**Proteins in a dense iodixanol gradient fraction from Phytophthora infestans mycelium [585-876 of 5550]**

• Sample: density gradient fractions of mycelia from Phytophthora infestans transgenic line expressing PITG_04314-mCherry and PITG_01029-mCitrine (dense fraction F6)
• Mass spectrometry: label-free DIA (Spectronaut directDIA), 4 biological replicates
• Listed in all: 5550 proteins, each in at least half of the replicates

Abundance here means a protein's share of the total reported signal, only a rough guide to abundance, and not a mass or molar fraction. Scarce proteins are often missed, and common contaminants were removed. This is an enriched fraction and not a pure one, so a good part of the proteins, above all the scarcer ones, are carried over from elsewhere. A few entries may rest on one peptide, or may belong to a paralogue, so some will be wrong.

| Symbol | Protein name | Abundance (%) |
| --- | --- | --- |
| PITG_12948 | conserved hypothetical protein | 0.015 |
| PITG_14854 | signal recognition particle, putative | 0.015 |
| PITG_13806 | conserved hypothetical protein | 0.015 |
| PITG_09956 | pre-mRNA-processing factor, putative | 0.015 |
| PITG_01950 | protein kinase, putative | 0.015 |
| PITG_07036 | ubiquitin activating enzyme, E1 family, putative | 0.015 |
| PITG_02560 | tRNA (cytosine-5-)-methyltransferase NSUN2-like protein | 0.015 |
| PITG_03694 | disulfide-isomerase, putative | 0.015 |
| PITG_05363 | dihydrodipicolinate synthase, putative | 0.015 |
| PITG_05464 | conserved hypothetical protein | 0.015 |
| PITG_00263 | conserved hypothetical protein | 0.015 |
| PITG_09955 | acyl-CoA dehydrogenase family member 9, mitochondrial precursor | 0.015 |
| PITG_11457 | phosphoribosylformylglycinamidine synthase | 0.015 |
| PITG_16073 | alcohol dehydrogenase, putative | 0.015 |
| PITG_13405 | conserved hypothetical protein | 0.015 |
| PITG_00293 | conserved hypothetical protein | 0.015 |
| PITG_03804 | myosin-like protein | 0.014 |
| PITG_14462 | AP-1 complex subunit mu, putative | 0.014 |
| PITG_00164 | conserved hypothetical protein | 0.014 |
| PITG_02182 | homoserine dehydrogenase, putative | 0.014 |
| PITG_14852 | lipoic acid synthetase, mitochondrial precursor | 0.014 |
| PITG_20775 | adenylate kinase, putative | 0.014 |
| PITG_16118 | conserved hypothetical protein | 0.014 |
| PITG_03389 | replication factor C subunit 4 | 0.014 |
| PITG_08463 | coatomer subunit epsilon, putative | 0.014 |
| PITG_00682 | carbonic anhydrase, putative | 0.014 |
| PITG_02305 | conserved hypothetical protein | 0.014 |
| PITG_07103 | nuclear pore complex protein Nup155 | 0.014 |
| PITG_03900 | conserved hypothetical protein | 0.014 |
| PITG_01121 | ras family GTPase, putative | 0.014 |
| PITG_00152 | kinesin-like protein | 0.014 |
| PITG_05884 | AP-2 complex subunit beta, putative | 0.014 |
| transcript=PITG_04314-mCherry |  | 0.014 |
| PITG_01815 | conserved hypothetical protein | 0.014 |
| PITG_06635 | signal recognition particle, putative | 0.014 |
| PITG_12037 | ferredoxin-dependent glutamate synthase, putative | 0.014 |
| PITG_00523 | conserved hypothetical protein | 0.014 |
| PITG_01923 | conserved hypothetical protein | 0.014 |
| PITG_08138 | conserved hypothetical protein | 0.014 |
| PITG_08366 | parafibromin-like protein | 0.014 |
| PITG_17013 | conserved hypothetical protein | 0.014 |
| PITG_10934 | conserved hypothetical protein | 0.014 |
| PITG_06981 | DEAD/DEAH box RNA helicase, putative | 0.014 |
| PITG_12053 | acetylornithine aminotransferase, mitochondrial precursor | 0.014 |
| PITG_08454 | conserved hypothetical protein | 0.014 |
| PITG_01259 | nuclear pore complex protein, putative | 0.014 |
| PITG_11734 | 50S ribosomal protein L3-2 | 0.014 |
| PITG_06772 | ATP-binding cassette sub-family F member 1 | 0.014 |
| PITG_14441 | cytoskeleton-associated protein, putative | 0.014 |
| PITG_17394 | developmentally-regulated GTP-binding protein 1 | 0.014 |
| PITG_15408 | phosphatidylinositol kinase (PIK-L1) | 0.014 |
| PITG_02038 | fructose 1,6 bisphosphatase | 0.014 |
| PITG_05638 | GTPase, putative | 0.014 |
| PITG_10028 | serine palmitoyltransferase, putative | 0.014 |
| PITG_07795 | myosin-like protein | 0.013 |
| PITG_11365 | conserved hypothetical protein | 0.013 |
| PITG_08846 | mannitol dehydrogenase, putative | 0.013 |
| PITG_03620 | histidinol-phosphate aminotransferase, putative | 0.013 |
| PITG_13607 | translation initiation factor eIF-2B subunit delta, putative | 0.013 |
| PITG_05007 | glutaminyl-tRNA synthetase, putative | 0.013 |
| PITG_10166 | N(2),N(2)-dimethylguanosine tRNA methyltransferase, putative | 0.013 |
| PITG_18054 | 50S ribosomal protein L7/L12, putative | 0.013 |
| PITG_03493 | amidophosphoribosyltransferase | 0.013 |
| PITG_09798 | glucan 1,3-beta-glucosidase, putative | 0.013 |
| PITG_12119 | ATPase family AAA domain-containing protein 3A | 0.013 |
| PITG_13168 | conserved hypothetical protein | 0.013 |
| PITG_03632 | H - or Na -translocating F-type, V-type and A-type ATPase (F-ATPase) Superfamily | 0.013 |
| PITG_19314 | replication factor C subunit 3 | 0.013 |
| PITG_03594 | protein transporter Sec31A, putative | 0.013 |
| PITG_12486 | conserved hypothetical protein | 0.013 |
| PITG_02282 | acyl-CoA dehydrogenase, putative | 0.013 |
| PITG_00227 | DEAD/DEAH box RNA helicase, putative | 0.013 |
| PITG_14941 | conserved hypothetical protein | 0.013 |
| PITG_11712 | neutral alpha-glucosidase, putative | 0.013 |
| PITG_00930 | conserved hypothetical protein | 0.013 |
| PITG_08601 | conserved hypothetical protein | 0.013 |
| PITG_06815 | NADH dehydrogenase flavoprotein 1, mitochondrial precursor | 0.013 |
| PITG_00597 | conserved hypothetical protein | 0.013 |
| PITG_06320 | T-complex protein 1 subunit epsilon | 0.013 |
| PITG_02564 | exosome complex exonuclease RRP6-like protein | 0.013 |
| PITG_08974 | conserved hypothetical protein | 0.013 |
| PITG_00482 | conserved hypothetical protein | 0.013 |
| PITG_17452 | importin alpha-2 subunit | 0.013 |
| PITG_19448 | 50S ribosomal protein L17, putative | 0.013 |
| PITG_19096 | phospho-2-dehydro-3-deoxyheptonate aldolase | 0.012 |
| PITG_08173 | DNA-directed RNA polymerase III subunit 127.6 kDa polypeptide | 0.012 |
| PITG_17999 | 3-hydroxyisobutyrate dehydrogenase, putative | 0.012 |
| PITG_00765 | flagellar adenylate kinase | 0.012 |
| PITG_19065 | pyridine nucleotide-disulphide oxidoreductase, putative | 0.012 |
| PITG_14573 | AP-3 complex subunit delta, putative | 0.012 |
| PITG_05512 | conserved hypothetical protein | 0.012 |
| PITG_00997 | conserved hypothetical protein | 0.012 |
| PITG_12193 | 50S ribosomal protein L1 | 0.012 |
| PITG_03226 | glutathione S-transferase, putative | 0.012 |
| PITG_01947 | COPII coat assembly protein SEC16, putative | 0.012 |
| PITG_10083 | chromodomain protein, putative | 0.012 |
| PITG_02344 | 5-oxoprolinase | 0.012 |
| PITG_16090 | conserved hypothetical protein | 0.012 |
| PITG_12535 | eukaryotic peptide chain release factor subunit 1 | 0.012 |
| PITG_00864 | conserved hypothetical protein | 0.012 |
| PITG_01778 | soluble pyridine nucleotide transhydrogenase, putative | 0.012 |
| PITG_17700 | conserved hypothetical protein | 0.012 |
| PITG_03360 | AP-4 complex subunit epsilon, putative | 0.012 |
| PITG_19263 | sulfite reductase | 0.012 |
| PITG_10081 | conserved hypothetical protein | 0.012 |
| PITG_11689 | putative GPI-anchored serine-rich hypothetical protein | 0.012 |
| PITG_18091 | structural maintenance of chromosomes protein, putative | 0.012 |
| PITG_02515 | LETM1 and EF-hand domain-containing protein 1, putative | 0.012 |
| PITG_03736 | conserved hypothetical protein | 0.012 |
| PITG_07234 | ligatin, putative | 0.012 |
| PITG_09367 | sterol 3-beta-glucosyltransferase, putative | 0.012 |
| PITG_09448 | conserved hypothetical protein | 0.012 |
| PITG_16915 | elongation factor Tu | 0.012 |
| PITG_04838 | cytosol aminopeptidase, putative | 0.012 |
| PITG_01549 | succinate semialdehyde dehydrogenase, mitochondrial precursor | 0.012 |
| PITG_02607 | peroxisomal multifunctional enzyme, putative | 0.012 |
| PITG_14083 | glutathione reductase | 0.012 |
| PITG_00219 | glucan 1,3-beta-glucosidase, putative | 0.012 |
| PITG_01283 | glycoside hydrolase, putative | 0.012 |
| PITG_07286 | phosphatidylinositol kinase | 0.012 |
| PITG_14589 | choline-phosphate cytidylyltransferase B | 0.012 |
| PITG_03067 | adenylate kinase | 0.012 |
| PITG_10832 | protein recA | 0.012 |
| PITG_11060 | conserved hypothetical protein | 0.012 |
| PITG_19608 | ribosomal protein L7Ae/L30e/S12e/Gadd4, putative | 0.012 |
| PITG_02277 | cyclopropane-fatty-acyl-phospholipid synthase | 0.012 |
| PITG_10600 | conserved hypothetical protein | 0.011 |
| PITG_18237 | replication factor C subunit 2 | 0.011 |
| PITG_03463 | carbohydrate esterase, putative | 0.011 |
| PITG_19179 | mitochondrial import receptor subunit TOM70, putative | 0.011 |
| PITG_01591 | conserved hypothetical protein | 0.011 |
| PITG_05516 | glutathione S-transferase omega-like protein | 0.011 |
| PITG_08440 | tRNA (uracil-5-)-methyltransferase | 0.011 |
| PITG_02579 | enoyl-CoA hydratase/isomerase family, putative | 0.011 |
| PITG_01557 | conserved hypothetical protein | 0.011 |
| PITG_08026 | DEAD/DEAH box RNA helicase, putative | 0.011 |
| PITG_16649 | chromosome transmission fidelity protein, putative | 0.011 |
| PITG_00142 | ribosome biogenesis protein NEP1, putative | 0.011 |
| PITG_17549 | myosin-like protein | 0.011 |
| PITG_10293 | alcohol dehydrogenase, putative | 0.011 |
| PITG_01616 | metalloprotease family M01, putative | 0.011 |
| PITG_01260 | S-phase kinase-associated protein 1A | 0.011 |
| PITG_14133 | programmed cell death protein, putative | 0.011 |
| PITG_15388 | phenol acid carboxylase, putative | 0.011 |
| PITG_05679 | replication protein A 70 kDa DNA-binding subunit, putative | 0.011 |
| PITG_10292 | alcohol dehydrogenase, putative | 0.011 |
| PITG_06119 | conserved hypothetical protein | 0.011 |
| PITG_15868 | DNA primase, putative | 0.011 |
| PITG_11000 | ATP-dependent RNA helicase, putative | 0.011 |
| PITG_13300 | RNA-binding protein NOB1 | 0.011 |
| PITG_02467 | translocation protein SEC63 | 0.011 |
| PITG_05302 | replication factor C subunit 5 | 0.011 |
| PITG_15057 | cysteine desulfurase 1, mitochondrial precursor | 0.011 |
| PITG_05691 | conserved hypothetical protein | 0.011 |
| PITG_20686 | hypothetical protein | 0.011 |
| PITG_18416 | conserved hypothetical protein | 0.011 |
| PITG_01702 | conserved hypothetical protein | 0.011 |
| PITG_15505 | DNA polymerase epsilon catalytic subunit, putative | 0.011 |
| PITG_18411 | conserved hypothetical protein | 0.011 |
| PITG_05551 | ribose-phosphate pyrophosphokinase, putative | 0.011 |
| PITG_19023 | NADH-cytochrome b5 reductase, putative | 0.011 |
| PITG_15848 | conserved hypothetical protein | 0.011 |
| PITG_03440 | malate synthase | 0.011 |
| PITG_16736 | adenylosuccinate synthetase | 0.011 |
| PITG_02580 | conserved hypothetical protein | 0.011 |
| PITG_11065 | NAD-dependent malic enzyme, putative | 0.011 |
| PITG_13271 | conserved hypothetical protein | 0.011 |
| PITG_11603 | peptidyl-prolyl cis-trans isomerase CYP19-4 precursor | 0.011 |
| PITG_08316 | ATP-dependent RNA helicase, putative | 0.011 |
| PITG_04709 | DNA ligase, putative | 0.011 |
| PITG_16069 | heat shock protein 101 | 0.011 |
| PITG_12871 | conserved hypothetical protein | 0.011 |
| PITG_16117 | conserved hypothetical protein | 0.011 |
| PITG_11856 | C2 domain-containing protein, putative | 0.011 |
| PITG_12001 | conserved hypothetical protein | 0.01 |
| PITG_08011 | pre-mRNA-splicing factor RSE1 | 0.01 |
| PITG_01502 | Cullin-associated NEDD8-dissociated protein, putative | 0.01 |
| PITG_11083 | conserved hypothetical protein | 0.01 |
| PITG_21626 | ATP-binding cassette protein, putative | 0.01 |
| PITG_17257 | carbohydrate esterase, putative | 0.01 |
| PITG_17936 | structural maintenance of chromosomes protein 4, putative | 0.01 |
| PITG_04065 | glycerol-3-phosphate dehydrogenase | 0.01 |
| PITG_13257 | peroxisomal hydratase-dehydrogenase-epimerase, putative | 0.01 |
| PITG_06615 | H - or Na -translocating F-type, V-type and A-type ATPase (F-ATPase) Superfamily | 0.01 |
| PITG_06322 | myosin-like protein | 0.01 |
| PITG_17637 | Type II (General) Secretory Pathway (IISP) Family | 0.01 |
| PITG_20994 | conserved hypothetical protein | 0.01 |
| PITG_05058 | elongation factor Tu GTP-binding domain-containing protein | 0.01 |
| PITG_12562 | elicitin-like protein | 0.01 |
| PITG_07655 | conserved hypothetical protein | 0.01 |
| PITG_10968 | CCR4-NOT transcription complex subunit, putative | 0.01 |
| PITG_00623 | 4-aminobutyrate aminotransferase, putative | 0.01 |
| PITG_10200 | WD domain-containing protein, putative | 0.01 |
| PITG_14111 | vacuolar protein sorting-associated protein, putative | 0.01 |
| PITG_12225 | nucleolar complex protein 3 | 0.01 |
| PITG_14730 | nucleolar protein, putative | 0.0099 |
| PITG_04564 | conserved hypothetical protein | 0.0098 |
| PITG_16940 | tRNA guanosine-2'-O-methyltransferase, putative | 0.0098 |
| PITG_11702 | conserved hypothetical protein | 0.0098 |
| PITG_18311 | glutathione peroxidase 1 | 0.0098 |
| PITG_00594 | chaperone protein dnaJ, putative | 0.0098 |
| PITG_02482 | ATP-dependent RNA helicase DHX8 | 0.0098 |
| PITG_20970 | triosephosphate isomerase/glyceraldehyde-3-phosphate dehydrogenase, putative | 0.0098 |
| PITG_19875 | phosphoinositide 3-kinase regulatory subunit | 0.0098 |
| PITG_01349 | Type II (General) Secretory Pathway (IISP) Family | 0.0097 |
| PITG_14563 | ubiquinone biosynthesis monooxygenase, putative | 0.0097 |
| PITG_16938 | conserved hypothetical protein | 0.0096 |
| PITG_02948 | conserved hypothetical protein | 0.0096 |
| PITG_18498 | conserved hypothetical protein | 0.0095 |
| PITG_15866 | conserved hypothetical protein | 0.0095 |
| PITG_05366 | branchpoint-bridging protein, putative | 0.0095 |
| PITG_19932 | nicotinate-nucleotide pyrophosphorylase, putative | 0.0095 |
| PITG_14248 | rRNA-processing protein EBP2, putative | 0.0095 |
| PITG_09721 | conserved hypothetical protein | 0.0095 |
| PITG_18297 | ATP-binding Cassette (ABC) Superfamily | 0.0095 |
| PITG_01725 | ribosome biogenesis ATPase RIX7 | 0.0095 |
| PITG_22107 | conserved hypothetical protein | 0.0094 |
| PITG_19472 | ubiquitin-specific protease, putative | 0.0094 |
| PITG_10443 | peroxisomal acyl-coenzyme A oxidase, putative | 0.0094 |
| PITG_00257 | conserved hypothetical protein | 0.0094 |
| PITG_02114 | aspartyl aminopeptidase, putative | 0.0093 |
| PITG_07821 | ATP-dependent RNA helicase, putative | 0.0093 |
| PITG_12697 | 30S ribosomal protein S9 | 0.0093 |
| PITG_01082 | ran-specific GTPase-activating protein, putative | 0.0093 |
| PITG_02802 | stomatin-like protein | 0.0093 |
| PITG_18862 | conserved hypothetical protein | 0.0093 |
| PITG_00499 | ATP-dependent RNA helicase dbp4, putative | 0.0093 |
| PITG_06929 | myotubularin-like protein | 0.0092 |
| PITG_17034 | Annexin (Annexin) Family | 0.0092 |
| PITG_00912 | 3-hydroxyisobutyrate dehydrogenase, putative | 0.0092 |
| PITG_05445 | RNA 3'-terminal phosphate cyclase, putative | 0.0092 |
| PITG_19007 | conserved hypothetical protein | 0.0092 |
| PITG_17983 | adenylosuccinate lyase | 0.0092 |
| PITG_07626 | conserved hypothetical protein | 0.0092 |
| PITG_08693 | hook domain-containing protein | 0.0092 |
| PITG_12797 | regulator of nonsense transcripts 2, putative | 0.0092 |
| PITG_02112 | 3-hydroxyisobutyryl-CoA hydrolase, putative | 0.0092 |
| PITG_18248 | acetate kinase | 0.0091 |
| PITG_05861 | conserved hypothetical protein | 0.0091 |
| PITG_00566 | uroporphyrinogen decarboxylase, putative | 0.0091 |
| PITG_05552 | heat shock protein 75 kDa, mitochondrial precursor | 0.0091 |
| PITG_21395 | CBL-interacting serine/threonine-protein kinase, putative | 0.0091 |
| PITG_06449 | pyruvate carboxylase, putative | 0.0091 |
| PITG_02137 | serine/threonine-protein phosphatase 2A 65 kDa regulatory subunit A, putative | 0.0091 |
| PITG_06242 | conserved hypothetical protein | 0.0091 |
| PITG_00089 | GTP-binding protein SAR1 | 0.0091 |
| PITG_00117 | splicing factor 3A | 0.0091 |
| PITG_08708 | conserved hypothetical protein | 0.0091 |
| PITG_08599 | thimet oligopeptidase | 0.009 |
| PITG_01031 | conserved hypothetical protein | 0.009 |
| PITG_00127 | estradiol 17-beta-dehydrogenase, putative | 0.009 |
| PITG_09042 | DEAD/DEAH box RNA helicase, putative | 0.009 |
| PITG_06343 | N-terminal acetyltransferase complex ARD1 subunit | 0.009 |
| PITG_03639 | cellulose binding elicitor lectin (CBEL), putative | 0.009 |
| PITG_05434 | importin subunit beta, putative | 0.009 |
| PITG_17617 | TFIIH basal transcription factor complex helicase XPB subunit | 0.009 |
| PITG_02594 | glutamate decarboxylase | 0.009 |
| PITG_13262 | cystathionine beta-synthase | 0.009 |
| PITG_14598 | prolyl endopeptidase, putative | 0.009 |
| PITG_03452 | conserved hypothetical protein | 0.0089 |
| PITG_04435 | Crinkler (CRN) family protein | 0.0089 |
| PITG_02736 | U2 small nuclear ribonucleoprotein A', putative | 0.0089 |
| PITG_06566 | long-chain-fatty-acid-CoA ligase, putative | 0.0089 |
| PITG_09292 | Dicer-like 1 (DCL1) | 0.0089 |
| PITG_01832 | protein kinase | 0.0089 |
| PITG_08997 | ATP-dependent RNA helicase DBP5, putative | 0.0089 |
| PITG_12960 | conserved hypothetical protein | 0.0089 |
| PITG_00663 | rRNA methyltransferase, putative | 0.0089 |
| PITG_09848 | medium-chain specific acyl-CoA dehydrogenase, mitochondrial precursor | 0.0088 |
| PITG_11205 | Rab2 family GTPase, putative | 0.0088 |
| PITG_02917 | puromycin-sensitive aminopeptidase, putative | 0.0088 |
| PITG_09374 | conserved hypothetical protein | 0.0088 |
| PITG_22508 | conserved hypothetical protein | 0.0088 |
| PITG_18755 | SDA1 family protein | 0.0088 |
| PITG_05685 | transcription elongation factor SPT5, putative | 0.0088 |
| PITG_00461 | Mitochondrial Carrier (MC) Family | 0.0088 |
| PITG_00208 | protein kinase, putative | 0.0087 |
| PITG_02092 | electron transfer flavoprotein-ubiquinone oxidoreductase, putative | 0.0087 |
| PITG_03364 | RNA polymerase II-associated factor 1 | 0.0087 |
| PITG_00960 | conserved hypothetical protein | 0.0087 |
| PITG_11146 | conserved hypothetical protein | 0.0087 |
| PITG_19656 | GMP synthase | 0.0087 |
| PITG_15076 | methylmalonate semialdehyde dehydrogenase | 0.0087 |
| PITG_21182 | apoptosis-inducing factor 1, putative | 0.0086 |
| PITG_11959 | conserved hypothetical protein | 0.0086 |
| PITG_15755 | AP-3 complex subunit beta, putative | 0.0086 |
| PITG_08301 | conserved hypothetical protein | 0.0086 |
| PITG_22848 | Crinkler (CRN) family protein | 0.0086 |
| PITG_01619 | metalloprotease family M01, putative | 0.0085 |
| PITG_08491 | 12-oxophytodienoate reductase, putative | 0.0085 |
| PITG_12540 | gephyrin-like protein | 0.0085 |
| PITG_16344 | conserved hypothetical protein | 0.0085 |